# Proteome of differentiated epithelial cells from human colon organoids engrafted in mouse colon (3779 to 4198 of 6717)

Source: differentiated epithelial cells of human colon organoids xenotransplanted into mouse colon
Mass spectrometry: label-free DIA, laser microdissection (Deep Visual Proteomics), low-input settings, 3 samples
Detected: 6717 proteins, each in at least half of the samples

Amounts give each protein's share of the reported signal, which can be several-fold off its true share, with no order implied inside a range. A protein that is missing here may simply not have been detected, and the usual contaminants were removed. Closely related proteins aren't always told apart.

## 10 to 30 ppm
ABCB10
ABCB7
ABCC4
ABRAXAS2
ACOT8
ACOX3
ACTR10
ACTR5
AGO1
AGPAT3
AK6
ALDH1L2
ALG8
ALOX12
ALOX5AP
ANO1
ANO9
AOC1
ARHGAP26
ARHGDIB
ARHGEF6
ARL3
ARMC1
ARMT1
ARSA
ASMTL
ATG16L1
ATG4B
ATG9A
ATP2C1
ATP6V0D2
ATP6V1D
ATXN10
B4GALNT2
B4GAT1
BAG1
BCCIP
BCL2L15
BCS1L
BDP1
BID
BIN3
BMS1
BPIFA1
BPIFB1
BRD4
BYSL
C1QA
C2orf72
C8orf33
CACNA2D1
CAPN6
CCDC51
CDA
CDCP1
CDK5RAP2
CDK7
CDX2
CEP131
CEP170B
CHORDC1
CHP2
CHTOP
CIAO1
CIAO2A
CKM
CLASP1
CLCN3
CLP1
CNOT9
CNPY3
COL9A1
CP
CPE
CPSF3
CSPG4
CTDP1
CTR9
CTSL
CWC15
CWF19L1
DAB2
DBN1
DCAF10
DCAF7
DDX41
DDX50
DEPTOR
DHODH
DHX38
DIDO1
DNAJB2
DNAJC19
DNAJC2
DOCK1
DOCK9
DPP4
DRAP1
DTX4
DYNLT1
EBNA1BP2
ECE1
EHBP1
EHMT2
EIF4G3
ELP2
ELP3
EML1
ERC1
ERGIC2
EXOC6B
EXOSC8
FAM210A
FAM83E
FAM91A1
FAM98A
FECH
FER1L6
FHIP2A
FHIP2B
FMNL2
FPGT
FUCA2
FUNDC2
GABPA
GALC
GEMIN5
GGA2
GK
GLA
GLRX5
GLYCTK
GNAO1
GOLT1B
GPAT3
GPATCH8
GRB7
GTF2E1
GTF3C2
GTF3C3
H2AC25/H2AC6
HDGFL2
HEATR1
HEATR3
HEXIM1
HGH1
HLA-E
HOOK3
HS2ST1
HSCB
INSR
INTS1
INTS11
INTS9
IRGQ
IRS2
ISCA2
ISG15
ITFG1
ITGB2
ITGB5
ITPR2
ITSN1
ITSN2
IWS1
JAGN1
KCTD10
KHK
KIAA0319L
KIAA1671
KIF11
KIF3B
KIFBP
KLF5
L1TD1
LAS1L
LEO1
LETMD1
LIG1
LIMK2
LMOD1
LPCAT3
LRATD2
LRCH1
LSM12
MAN1A2
MAN1B1
MAN2C1
MAPKBP1
MARVELD2
MBNL1
ME3
MED13L
MEPCE
MFN1
MFSD6
MGAT1
MICALL2
MIOS
MLYCD
MMGT1
MMP15
MRM3
MROH1
MRPL3
MRPS12
MRPS33
MST1R
MTG1
MTHFD2
MTR
MUC12
MVB12A
MVK
MYD88
NAA35
NAGA
NAGLU
NBN
NECAP1
NEDD4
NF2
NFYC
NKIRAS2
NKPD1
NLN
NMRAL1
NOL6
NOP14
NOP16
NPC1
NR2C2AP
NRBP1
NSMAF
NT5C1A
NT5DC2
NT5DC3
NTMT1
NUDCD2
NUDT18
NUDT2
NUDT9
NUP35
NUP58
OARD1
OAS3
OASL
OBSCN
OCLN
OCRL
OGFR
OSBPL8
OSTC
OTC
P2RX4
P4HA1
PALD1
PANK4
PAXBP1
PCBD2
PDK4
PDLIM2
PDPR
PEA15
PEX19
PFKFB4
PHAX
PHF6
PHKG2
PI4K2A
PIGO
PIK3R1
PKP4
PLA2G4A
PLCB4
PLEK2
PLEKHF1
PLPP3
POGLUT3
POLG
POLR2D
POLR2J
PPIC
PPIL2
PPM1B
PPOX
PPP1R12C
PPP1R14B
PPP1R9B
PPP2R1B
PPP4R1
PRKRA
PROC
PRPF38A
PRRC2A
PRRC2B
PRSS8
PRUNE2
PRX
PTK2B
PTK6
PTPRC
PTRH2
PWP2
QKI
QPCTL
QTRT1
RAB11FIP1
RAB20
RAB33B
RAB9A
RARRES1
RARS2
RASA1
RBM19
RBM33
RBM42
RBM7
RBP1
REL
REPS2
RFT1
RHOBTB3
RHOT1
RMC1
RNASET2
RPAP3
RPL37A
RPP30
RRP1
RRP1B
SATB2
SCFD2
SCGN
SDHAF4
SEH1L
SELENOO
SELENOT
SEPSECS
SERPINB13
SETD2
SETD3
SGSH
SH3PXD2A
SH3YL1
SHH
SHOC2
SIPA1L3
SIRT5
SLC33A1
SLC35A4
SLC7A1
SLMAP
SLU7
SMARCA4
SMPD1
SNAPIN
SOD3
SP100
SPG7
SPINT2
SRPK1
SSR3
STK3
STK38L
SYNPO2
SYNRG
SYTL4
TAB1
TACSTD2
TBC1D10A
TBC1D23
TBCE
TDP2
THOC7
TIMM17B
TIMM50
TIMP1
TMBIM6
TMEM106B
TMEM115
TOR1AIP2
TRABD
TRAF2
TRAPPC1
TRAPPC2L
TRAPPC9
TRIM56
TRMT11
TSPAN15
TTC27
TTC39A
UBAC2
UBE2R2
UBR5
UEVLD
UNC13B
UTP6
VAMP7
VCPIP1
VIPAS39
VPS26C
VPS37C
VPS45
VRK1
WARS2
WDR3
WDR33
WDR45B
WWP2
XIAP
YME1L1
YTHDC1
ZC3H13
ZC3H14
ZC3H18
ZFYVE19
ZNF148
ZNF622
ZNF638